# NARS1 (Asparagine--tRNA ligase), Canis lupus

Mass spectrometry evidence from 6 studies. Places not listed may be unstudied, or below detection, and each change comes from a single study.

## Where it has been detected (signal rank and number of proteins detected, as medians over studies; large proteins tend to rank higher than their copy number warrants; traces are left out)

endothelial colony-forming cells  no. 1100 of 7200 (1 study)
mammary tumor  no. 910 of 2000 (1 study)
SI-6 cells (Canis lupus familiaris with Influenza A virus)  no. 820 of 1300 (1 study)
MDCK cells (Canis lupus familiaris with Influenza A virus)  no. 820 of 1300 (1 study)

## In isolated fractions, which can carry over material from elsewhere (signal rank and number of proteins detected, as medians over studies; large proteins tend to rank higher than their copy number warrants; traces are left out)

cerebrospinal fluid, SEC fraction 5  no. 160 of 1200 (1 study)
cerebrospinal fluid, SEC fraction 4  no. 270 of 1100 (1 study)
proximal colon, mucus  no. 670 of 3200 (1 study)
jejunum, mucus  no. 800 of 3500 (1 study)
dog uterine stromal cells, extracellular vesicles  no. 660 of 2200 (1 study)
duodenum, mucus  no. 860 of 3300 (1 study)
distal colon, mucus  no. 990 of 3600 (1 study)

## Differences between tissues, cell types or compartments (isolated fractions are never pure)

SEC fraction 3 vs SEC fraction 4 — pooled cerebrospinal fluid from dogs — 59× lower (n=3)
SEC fraction 3 vs SEC fraction 5 — pooled cerebrospinal fluid from dogs — 120× lower (n=3)